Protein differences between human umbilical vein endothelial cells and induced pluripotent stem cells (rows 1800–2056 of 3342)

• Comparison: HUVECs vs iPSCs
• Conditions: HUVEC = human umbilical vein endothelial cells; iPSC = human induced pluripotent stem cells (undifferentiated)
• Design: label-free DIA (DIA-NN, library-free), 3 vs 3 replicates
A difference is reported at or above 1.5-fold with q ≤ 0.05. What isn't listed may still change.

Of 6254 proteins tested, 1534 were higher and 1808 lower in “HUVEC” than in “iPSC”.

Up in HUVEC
symbol	description	factor
MAP7D1	MAP7 domain-containing protein 1	3.7x
TRIM22	E3 ubiquitin-protein ligase TRIM22	3.7x
ACAT1	Acetyl-CoA acetyltransferase, mitochondrial	3.7x
SLC12A4	Solute carrier family 12 member 4	3.7x
ZNFX1	NFX1-type zinc finger-containing protein 1	3.7x
KATNAL1	Katanin p60 ATPase-containing subunit A-like 1	3.7x
ARFGAP3	ADP-ribosylation factor GTPase-activating protein 3	3.7x
BCS1L	Mitochondrial chaperone BCS1	3.7x
RTN4	Reticulon-4	3.7x
COLGALT1	Procollagen galactosyltransferase 1	3.7x
MYH3/MYH9/MYH10/…	Myosin-3	3.7x
WASHC3	WASH complex subunit 3	3.6x
TPRG1L	Tumor protein p63-regulated gene 1-like protein	3.6x
ANXA11	Annexin A11	3.6x
RECQL	ATP-dependent DNA helicase Q1	3.6x
MMP14	Matrix metalloproteinase-14	3.6x
STAT2	Signal transducer and activator of transcription 2	3.6x
FLII	Protein flightless-1 homolog	3.6x
SLAIN2	SLAIN motif-containing protein 2	3.6x
SEC22B	Vesicle-trafficking protein SEC22b	3.6x
RAB29/RAB38/RAB32	Ras-related protein Rab-7L1	3.6x
MAP3K20	Mitogen-activated protein kinase kinase kinase 20	3.6x
ACTN1	Alpha-actinin-1	3.6x
MAP1B	Microtubule-associated protein 1B	3.6x
EML1	Echinoderm microtubule-associated protein-like 1	3.6x
FCHSD2	F-BAR and double SH3 domains protein 2	3.6x
BNIP2	BCL2/adenovirus E1B 19 kDa protein-interacting protein 2	3.6x
TUBB3	Tubulin beta-3 chain	3.6x
AP1M1	AP-1 complex subunit mu-1	3.6x
FKBP15	FK506-binding protein 15	3.6x
LMO7	LIM domain only protein 7	3.6x
HLA-A	HLA class I histocompatibility antigen, A alpha chain	3.6x
ANP32B	Acidic leucine-rich nuclear phosphoprotein 32 family member B	3.6x
WDR1	WD repeat-containing protein 1	3.5x
GIT1	ARF GTPase-activating protein GIT1	3.5x
CCNY	Cyclin-Y	3.5x
RAB5B	Ras-related protein Rab-5B	3.5x
LCP1/PLS3	Plastin-2	3.5x
APBB2	Amyloid beta precursor protein binding family B member 2	3.5x
ACAA1	3-ketoacyl-CoA thiolase, peroxisomal	3.5x
KIF13A/KIF13B	Kinesin-like protein KIF13A	3.5x
HS1BP3	HCLS1-binding protein 3	3.5x
PDLIM3	PDZ and LIM domain protein 3	3.5x
FOXC2	Forkhead box protein C2	3.5x
PDP1	[Pyruvate dehydrogenase [acetyl-transferring]]-phosphatase 1, mitochondrial	3.5x
PITPNA	Phosphatidylinositol transfer protein alpha isoform	3.5x
CHCHD7	Coiled-coil-helix-coiled-coil-helix domain-containing protein 7	3.5x
ADAMTS7	A disintegrin and metalloproteinase with thrombospondin motifs 7	3.5x
SH3D19	SH3 domain-containing protein 19	3.5x
LPGAT1	Acyl-CoA:lysophosphatidylglycerol acyltransferase 1	3.5x
MAP4K2	Mitogen-activated protein kinase kinase kinase kinase 2	3.5x
PIGG	GPI ethanolamine phosphate transferase 2, catalytic subunit	3.5x
IQGAP1	Ras GTPase-activating-like protein IQGAP1	3.5x
RALA/RALB	Ras-related protein Ral-A	3.5x
TXNRD1	Thioredoxin reductase 1, cytoplasmic	3.5x
MYD88	Myeloid differentiation primary response protein MyD88	3.5x
ARHGAP22	Rho GTPase-activating protein 22	3.5x
PYGO2	Pygopus homolog 2	3.5x
PHLDB2	Pleckstrin homology-like domain family B member 2	3.5x
DUSP16	Dual specificity protein phosphatase 16	3.4x
HMOX2	Heme oxygenase 2	3.4x
ROCK2	Rho-associated protein kinase 2	3.4x
RAPGEF2	Rap guanine nucleotide exchange factor 2	3.4x
XPNPEP1	Xaa-Pro aminopeptidase 1	3.4x
TSPAN14	Tetraspanin-14	3.4x
MIEF1	Mitochondrial ribosome and complex I assembly factor AltMIEF1	3.4x
SCRN1	Secernin-1	3.4x
ARHGEF1	Rho guanine nucleotide exchange factor 1	3.4x
IREB2	Iron-responsive element-binding protein 2	3.4x
ACOT1	Acyl-coenzyme A thioesterase 1	3.4x
CDC37	Hsp90 co-chaperone Cdc37	3.4x
ANO6	Anoctamin-6	3.4x
ACTN4	Alpha-actinin-4	3.4x
OGFR	Opioid growth factor receptor	3.4x
ZZEF1	Zinc finger ZZ-type and EF-hand domain-containing protein 1	3.4x
WARS1	Tryptophan--tRNA ligase, cytoplasmic	3.4x
POGLUT3	Protein O-glucosyltransferase 3	3.4x
KTI12	Protein KTI12 homolog	3.4x
GLUD1	Glutamate dehydrogenase 1, mitochondrial	3.4x
MEMO1	Protein MEMO1	3.4x
GBA2	Non-lysosomal glucosylceramidase	3.4x
BCAP31	B-cell receptor-associated protein 31	3.4x
FAM8A1	Protein FAM8A1	3.4x
NUDT2	Bis(5'-nucleosyl)-tetraphosphatase [asymmetrical]	3.3x
ULK3	Serine/threonine-protein kinase ULK3	3.3x
PPP2R5B	Serine/threonine-protein phosphatase 2A 56 kDa regulatory subunit beta isoform	3.3x
C9JQL5	Putative dispanin subfamily A member 2d	3.3x
FRMD6	FERM domain-containing protein 6	3.3x
SGTB	Small glutamine-rich tetratricopeptide repeat-containing protein beta	3.3x
YIF1B	Protein YIF1B	3.3x
ABCB10	ATP-binding cassette sub-family B member 10, mitochondrial	3.3x
RAP1GDS1	Rap1 GTPase-GDP dissociation stimulator 1	3.3x
PIK3R1	Phosphatidylinositol 3-kinase regulatory subunit alpha	3.3x
NDST1	Bifunctional heparan sulfate N-deacetylase/N-sulfotransferase 1	3.3x
EPB41L4B	Band 4.1-like protein 4B	3.3x
STAM2	Signal transducing adapter molecule 2	3.3x
STK38	Serine/threonine-protein kinase 38	3.3x
PRKCA	Protein kinase C alpha type	3.3x
TNS3	Tensin-3	3.3x
CYHR1		3.3x
CHMP5	Charged multivesicular body protein 5	3.3x
MYO9B	Unconventional myosin-IXb	3.3x
NDUFB4	NADH dehydrogenase [ubiquinone] 1 beta subcomplex subunit 4	3.3x
TOR1B	Torsin-1B	3.3x
PIK3CA	Phosphatidylinositol 4,5-bisphosphate 3-kinase catalytic subunit alpha isoform	3.3x
MAPK1	Mitogen-activated protein kinase 1	3.3x
SPAG9	C-Jun-amino-terminal kinase-interacting protein 4	3.3x
SH2B1	SH2B adapter protein 1	3.3x
EXOG	Nuclease EXOG, mitochondrial	3.3x
COL4A2	Collagen alpha-2(IV) chain	3.2x
JAK2	Tyrosine-protein kinase JAK2	3.2x
FHL3	Four and a half LIM domains protein 3	3.2x
RILPL1	RILP-like protein 1	3.2x
LRCH3	DISP complex protein LRCH3	3.2x
TRIOBP	TRIO and F-actin-binding protein	3.2x
RCN1	Reticulocalbin-1	3.2x
FOXK1	Forkhead box protein K1	3.2x
PYGB	Glycogen phosphorylase, brain form	3.2x
MAPRE2	Microtubule-associated protein RP/EB family member 2	3.2x
PRKCG/PRKCA	Protein kinase C gamma type	3.2x
COTL1	Coactosin-like protein	3.2x
PPP4R1	Serine/threonine-protein phosphatase 4 regulatory subunit 1	3.2x
REXO2	Oligoribonuclease, mitochondrial	3.2x
CORO1C	Coronin-1C	3.2x
PIR	Pirin	3.2x
CALD1	Caldesmon	3.2x
CASP10	Caspase-10	3.2x
BLVRB	Flavin reductase (NADPH)	3.2x

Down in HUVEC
gene name	protein name	factor
PABPN1	Polyadenylate-binding protein 2	3.5x
GGA2	ADP-ribosylation factor-binding protein GGA2	3.5x
NONO	Non-POU domain-containing octamer-binding protein	3.5x
MTREX	Exosome RNA helicase MTR4	3.5x
POLR2A	DNA-directed RNA polymerase II subunit RPB1	3.5x
COA7	Cytochrome c oxidase assembly factor 7	3.5x
TRA2B	Transformer-2 protein homolog beta	3.5x
XPC	DNA repair protein complementing XP-C cells	3.5x
ORC2	Origin recognition complex subunit 2	3.5x
TGS1	Trimethylguanosine synthase	3.5x
RBM27	RNA-binding protein 27	3.4x
DHX9	ATP-dependent RNA helicase A	3.4x
RBM34	RNA-binding protein 34	3.4x
ACAD8	Isobutyryl-CoA dehydrogenase, mitochondrial	3.4x
WDR18	WD repeat-containing protein 18	3.4x
HNRNPA0	Heterogeneous nuclear ribonucleoprotein A0	3.4x
GTPBP4	GTP-binding protein 4	3.4x
SNRPF	Small nuclear ribonucleoprotein F	3.4x
TXLNG	Gamma-taxilin	3.4x
DDX39A/DDX39B	ATP-dependent RNA helicase DDX39A	3.4x
RRP7A	Ribosomal RNA-processing protein 7 homolog A	3.4x
MSH3	DNA mismatch repair protein Msh3	3.4x
BRD4	Bromodomain-containing protein 4	3.4x
CSTF2T	Cleavage stimulation factor subunit 2 tau variant	3.4x
DCAF11	DDB1- and CUL4-associated factor 11	3.4x
COQ5	2-methoxy-6-polyprenyl-1,4-benzoquinol methylase, mitochondrial	3.4x
DNTTIP2	Deoxynucleotidyltransferase terminal-interacting protein 2	3.4x
CHTOP	Chromatin target of PRMT1 protein	3.4x
NPM3	Nucleoplasmin-3	3.4x
SRSF6	Serine/arginine-rich splicing factor 6	3.4x
MTHFD2	Bifunctional methylenetetrahydrofolate dehydrogenase/cyclohydrolase, mitochondrial	3.4x
EPB41L2	Band 4.1-like protein 2	3.4x
SNRNP70	U1 small nuclear ribonucleoprotein 70 kDa	3.4x
AQR	RNA helicase aquarius	3.4x
EXOSC2	Exosome complex component RRP4	3.3x
TBL1X/TBL1XR1	F-box-like/WD repeat-containing protein TBL1X	3.3x
HNRNPM	Heterogeneous nuclear ribonucleoprotein M	3.3x
ALG8	Dolichyl pyrophosphate Glc1Man9GlcNAc2 alpha-1,3-glucosyltransferase	3.3x
DHTKD1	2-oxoadipate dehydrogenase complex component E1	3.3x
WDR36	WD repeat-containing protein 36	3.3x
ANKZF1	tRNA endonuclease ANKZF1	3.3x
TRMT11	tRNA (guanine(10)-N(2))-methyltransferase TRMT11	3.3x
KDM5A	Lysine-specific demethylase 5A	3.3x
PRMT3	Protein arginine N-methyltransferase 3	3.3x
RBBP4	Histone-binding protein RBBP4	3.3x
RRP1	Ribosomal RNA processing protein 1 homolog A	3.3x
WDR3	WD repeat-containing protein 3	3.3x
NOP58	Nucleolar protein 58	3.3x
CPSF3	Cleavage and polyadenylation specificity factor subunit 3	3.3x
CEP131	Centrosomal protein of 131 kDa	3.3x
INTS8	Integrator complex subunit 8	3.3x
NUP160	Nuclear pore complex protein Nup160	3.3x
MOCS2	Molybdopterin synthase catalytic subunit	3.3x
ZC3H14	Zinc finger CCCH domain-containing protein 14	3.3x
NOC4L	Nucleolar complex protein 4 homolog	3.3x
THOC6	THO complex subunit 6	3.3x
SEH1L	Nucleoporin SEH1	3.3x
DDX5	Probable ATP-dependent RNA helicase DDX5	3.3x
CHD6	Chromodomain-helicase-DNA-binding protein 6	3.2x
NUP155	Nuclear pore complex protein Nup155	3.2x
SNW1	SNW domain-containing protein 1	3.2x
ZC3H11A	Zinc finger CCCH domain-containing protein 11A	3.2x
SETD2	Histone-lysine N-methyltransferase SETD2	3.2x
DHX15	ATP-dependent RNA helicase DHX15	3.2x
EIF2AK3	Eukaryotic translation initiation factor 2-alpha kinase 3	3.2x
NLN	Neurolysin, mitochondrial	3.2x
PNN	Pinin	3.2x
TPR	Nucleoprotein TPR	3.2x
ANP32E	Acidic leucine-rich nuclear phosphoprotein 32 family member E	3.2x
DDX56	Probable ATP-dependent RNA helicase DDX56	3.2x
GRK6	G protein-coupled receptor kinase 6	3.2x
FBXO11	F-box only protein 11	3.2x
TRIM27	Zinc finger protein RFP	3.2x
SFSWAP	Splicing factor, suppressor of white-apricot homolog	3.2x
SNRPB	Small nuclear ribonucleoprotein-associated proteins B and B'	3.2x
FBXL6	F-box/LRR-repeat protein 6	3.2x
LPCAT3	Lysophospholipid acyltransferase 5	3.2x
ELMOD2	ELMO domain-containing protein 2	3.2x
LDB1	LIM domain-binding protein 1	3.2x
TIA1	Cytotoxic granule associated RNA binding protein TIA1	3.2x
SON	Protein SON	3.2x
MIB1	E3 ubiquitin-protein ligase MIB1	3.2x
SMCHD1	Structural maintenance of chromosomes flexible hinge domain-containing protein 1	3.2x
LAS1L	Ribosomal biogenesis protein LAS1L	3.2x
H2BC12/H2BC12L/H2BC4	Histone H2B type 1-K	3.2x
NOP9	Nucleolar protein 9	3.2x
PAICS	Bifunctional phosphoribosylaminoimidazole carboxylase/phosphoribosylaminoimidazole succinocarboxamide synthetase	3.2x
KDM2A	Lysine-specific demethylase 2A	3.2x
DHX37	Probable ATP-dependent RNA helicase DHX37	3.2x
HDGFL3	Hepatoma-derived growth factor-related protein 3	3.2x
ISYNA1	Inositol-3-phosphate synthase 1	3.2x
MCM3AP	Germinal-center associated nuclear protein	3.2x
ABCB6	ATP-binding cassette sub-family B member 6	3.2x
PARG	Poly(ADP-ribose) glycohydrolase	3.2x
HAX1	HCLS1-associated protein X-1	3.2x
RIDA	2-iminobutanoate/2-iminopropanoate deaminase	3.2x
NPM1	Nucleophosmin	3.2x
IK	Protein Red	3.1x
NOL7	U3 small nucleolar RNA-associated protein NOL7	3.1x
WDR33	pre-mRNA 3' end processing protein WDR33	3.1x
SNRNP200	U5 small nuclear ribonucleoprotein 200 kDa helicase	3.1x
METTL15	12S rRNA N(4)-cytidine methyltransferase METTL15	3.1x
NEPRO	Nucleolus and neural progenitor protein	3.1x
ATAD3B	ATPase family AAA domain-containing protein 3B	3.1x
TMEM161A	Transmembrane protein 161A	3.1x
SAFB2	Scaffold attachment factor B2	3.1x
POP4	Ribonuclease P protein subunit p29	3.1x
ABT1	Activator of basal transcription 1	3.1x
RPUSD3	Mitochondrial mRNA pseudouridine synthase RPUSD3	3.1x
TMA16	Translation machinery-associated protein 16	3.1x
PDS5A	Sister chromatid cohesion protein PDS5 homolog A	3.1x
TAF1	Transcription initiation factor TFIID subunit 1	3.1x
RNPS1	RNA-binding protein with serine-rich domain 1	3.1x
SLC7A1	High affinity cationic amino acid transporter 1	3.1x
SUPT5H	Transcription elongation factor SPT5	3.1x
URB1	Nucleolar pre-ribosomal-associated protein 1	3.1x
AATF	Protein AATF	3.1x
RPRD1A	Regulation of nuclear pre-mRNA domain-containing protein 1A	3.1x
SMPD4	Sphingomyelin phosphodiesterase 4	3.1x
SUPT6H	Transcription elongation factor SPT6	3.1x
RCOR1	REST corepressor 1	3.1x
WAPL	Wings apart-like protein homolog	3.1x
CIAO2A	Cytosolic iron-sulfur assembly component 2A	3.1x
EMSY	BRCA2-interacting transcriptional repressor EMSY	3.1x
TP53I11	Tumor protein p53-inducible protein 11	3.1x
NOP2	28S rRNA (cytosine(4447)-C(5))-methyltransferase	3.1x
NOC3L	Nucleolar complex protein 3 homolog	3.1x
CDC73	Parafibromin	3.1x
RCOR3/RCOR1	REST corepressor 3	3.1x